St3gal6 – Type 2 lactosamine alpha-2,3-sialyltransferase, Mus musculus

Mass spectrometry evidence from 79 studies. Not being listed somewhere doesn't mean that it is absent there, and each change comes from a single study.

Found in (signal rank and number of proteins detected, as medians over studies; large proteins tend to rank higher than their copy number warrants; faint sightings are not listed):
colon epithelium (Mus musculus with Citrobacter rodentium) | no. 1200 of 6300 (1 study)
intestinal epithelial cells | no. 1400 of 7300 (1 study)
colon epithelial cells | no. 1400 of 5800 (4 studies, 1100 to 2300)
distal colon | no. 1500 of 6000 (1 study)
B16 cells | no. 1700 of 5600 (1 study)
pancreatic cancer organoids | no. 1700 of 5100 (1 study)
podocytes | no. 1500 of 3500 (1 study)
brain endothelial cells | no. 2000 of 4900 (4 studies, 1800 to 3000)
glomeruli | no. 2900 of 9700 (1 study)
microglia | no. 2400 of 6300 (7 studies, 1300 to 3800)
cerebrospinal fluid | no. 1400 of 2200 (1 study)
proximal colon | no. 2400 of 5900 (1 study)
gastrocnemius muscle | no. 2200 of 4700 (2 studies, 2000 to 2300)
colon | no. 2000 of 3900 (7 studies, 1300 to 5100)
tibialis anterior muscle | no. 1900 of 3000 (1 study)
large intestine | no. 3000 of 7300 (1 study)
intestinal organoids | no. 2800 of 5300 (2 studies, 2700 to 2800)
B16-F10 cells | no. 3300 of 7400 (1 study)
lung tumor | no. 3000 of 5500 (1 study)
skeletal muscle | no. 3300 of 6600 (2 studies, 1900 to 4700)
cardiomyocytes | no. 3200 of 5800 (2 studies, 2500 to 3900)
liver endothelial cells | no. 2800 of 4100 (1 study)
ovary | no. 4000 of 7900 (1 study)
CD8+ T cells | no. 3800 of 6900 (3 studies, 3700 to 4500)
stomach | no. 4000 of 7700 (1 study)
forebrain | no. 4100 of 7600 (1 study)
kidney tubules | no. 4000 of 6600 (1 study)
lung | no. 4600 of 8500 (2 studies, 4500 to 4700)
γδT17 cells | no. 4000 of 6100 (1 study)
pancreatic islets | no. 4800 of 8500 (2 studies, 4400 to 5200)
kidney glomerulus | no. 4900 of 8800 (1 study)
hepatoma cells | no. 5000 of 8600 (1 study)
intestine | no. 4900 of 8000 (1 study)
kidney | no. 5000 of 7400 (3 studies, 3100 to 5400)
testis | no. 5900 of 9600 (2 studies, 4900 to 6900)
MIN6 cells | no. 5700 of 8300 (1 study)

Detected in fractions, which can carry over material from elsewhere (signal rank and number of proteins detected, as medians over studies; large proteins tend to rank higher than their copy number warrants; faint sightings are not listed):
8661 pancreatic cancer cells, culture medium | no. 570 of 2600 (1 study)
brain microvessels, microvascular fragments | no. 1600 of 9100 (1 study)
gastrocnemius muscle, soluble fraction | no. 1300 of 4300 (1 study)

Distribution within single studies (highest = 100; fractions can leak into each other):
microglia 100, cultured microglia 3

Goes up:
CD3/CD28 activation for 48 h vs non-stimulated, empty vector, in primary CD4+ T cells from mice transduced with an empty vector: quantified only in Control 48 h (n=4)
CYLD-deficient vs wild-type, day 4 of reprogramming, in mouse embryonic fibroblasts and early iPSC colonies during reprogramming with Yamanaka factors: quantified only in KO day 4 (n=3)
Elp3 knockout vs control, both DMSO, in mouse EPP2 pancreatic cancer cells with doxycycline-induced Cas9: 1.5x (n=5)
osmotic stress (sucrose 450 mosm/L, 24 h) vs control medium, both mock transfected, in mouse embryonic fibroblast (MEF) cells: quantified only in mock osmotic (n=5)
beta-cell Vps41 knockout vs floxed control, in pancreatic islets of female mice: 1.5x (n=3)
zileuton vs vehicle gel, both with imiquimod, in back skin of adult mice: 2x (n=6)
dietary restriction vs ad libitum feeding, in small intestinal crypts of young mice: 1.6x (n=4)

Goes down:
germline Ucp1 knockout vs wild type, in brown adipose tissue of adult mice: 1.4x (n=8)
Emc3 knockout vs floxed control, in brown adipose tissue of mice: 2.7x (n=3)
DSS-induced colitis vs healthy control, in colon of adult C57BL/6 mice: 2.4x (n=2)
wild-type Citrobacter rodentium infection vs uninfected, in intestinal epithelial cells isolated from the colon of mice: 1.6x (n=2)
4 weeks vs 1 week of age, in kidney of C57BL/6J mice: 1.5x (n=10)
Slc33a1 knockout with empty vector vs Slc33a1 cDNA add-back, in Slc33a1 knockout KPK mouse lung cancer cells: 1.4x (n=3)
hepatocyte Tsc1 knockout with RagA GTP vs wild type, in livers of adult female mice after 24 h fasting: 3.4x (n=4)
Ndufs4 knockout vs non-targeting control, in allograft tumors of mouse melanoma cells grown in C57BL/6 mice: 1.5x (n=4)
BB94 vs DMSO, in conditioned medium of cultured pancreatic cancer cells derived from KPCP mouse tumors: 1.5x (n=3)
p300/CBP double knockout (day 5) vs wild type, in tibialis anterior skeletal muscle of adult mice: 1.5x (n=3)
4 weeks vs 1 week of age, in spleen of C57BL/6J mice: 1.5x (n=10)
8 weeks vs 4 weeks of age, in spleen of C57BL/6J mice: 1.6x (n=10)

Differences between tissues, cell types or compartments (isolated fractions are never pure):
MoVes vs large EVs, in extracellular vesicles from mouse 4T1 breast cancer cells: 3x higher (n=3)
brain capillary fraction vs whole brain lysate, in Mus musculus: quantified only in brain capillaries (n=4)
distal vs proximal colon epithelium, in Mus musculus: 2x higher (n=4)
podocytes vs endothelial cells, in Mus musculus: 6.6x higher (n=5)